Tbx21 – T-box transcription factor TBX21 in Mus musculus

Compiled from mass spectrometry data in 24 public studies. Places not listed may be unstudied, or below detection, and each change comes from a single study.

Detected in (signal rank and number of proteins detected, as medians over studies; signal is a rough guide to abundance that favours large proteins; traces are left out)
  natural killer cells; no. 2000 of 4600 (2 studies, 1300 to 2600)
  lymph node T cells; no. 2600 of 7000 (1 study)
  CD8+ T cells; no. 2800 of 6800 (7 studies, 1500 to 4400)
  activated splenocytes; no. 2500 of 5000 (1 study)
  T cells; no. 3400 of 7400 (1 study)
  CD4+ T cells; no. 3400 of 7200 (4 studies, 3000 to 4900)
  T-cell blasts; no. 2700 of 4100 (1 study)
  Th2 cells; no. 3600 of 7200 (1 study)
  cytotoxic T cells; no. 4000 of 6300 (2 studies, 3800 to 4100)
  blood myeloid cells; no. 3900 of 6000 (1 study)

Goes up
  CD3/CD28 activation for 24 h vs non-stimulated, empty vector [primary CD4+ T cells from mice transduced with an empty vector]: 1.6-fold (n=4)
  CD3/CD28 stimulation for 48 h vs not stimulated, Foxk1 knockout [CD8+ T cells from wild-type mice]: 12-fold (n=4)
  Usp30 knockout vs wild type, IL-2 maintained [in vitro activated cytotoxic T lymphocytes from mouse, maintained in IL-2]: 1.5-fold (n=4)
  Usp30 knockout vs wild type, both restimulated with anti-CD3 for 4.5 h plus cycloheximide [in vitro activated cytotoxic T lymphocytes from mouse, maintained in IL-2]: 1.6-fold (n=4)
  4.5 h anti-CD3 restimulation vs IL-2 only, wild type [in vitro activated cytotoxic T lymphocytes from mouse, maintained in IL-2]: 2.9-fold (n=4)
  anti-CD3 restimulation (4.5 h) vs IL-2 maintained unstimulated, both untreated [mouse cytotoxic T lymphocytes (CD8+ effector T cells) expanded in culture]: 2.4-fold (n=4)
  IL-1β and IL-23 (psoriatic) vs IL-7 alone (homeostatic) [in vitro-expanded IL-17-producing γδ T cells from mouse lymph nodes]: 2-fold (n=12)

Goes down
  cycloheximide vs none, during 4.5 h anti-CD3 restimulation, wild type [in vitro activated cytotoxic T lymphocytes from mouse, maintained in IL-2]: 3.4-fold (n=4)
  cycloheximide vs none, during 4.5 h anti-CD3 restimulation, Usp30 knockout [in vitro activated cytotoxic T lymphocytes from mouse, maintained in IL-2]: 1.9-fold (n=4)